E4f1, Transcription factor E4F1, Mus musculus

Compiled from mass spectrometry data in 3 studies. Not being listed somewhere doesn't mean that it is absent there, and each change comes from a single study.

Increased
- Ndufs4 knockout vs non-targeting control [allograft tumors of mouse melanoma cells grown in C57BL/6 mice]: 1.5× (n=4)

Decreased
- activated vs naive [primary B cells from mouse lymph nodes]: quantified only in Naive (n=3)
- IRE1 knockout vs wild type [murine T cells]: 1.8× (n=3)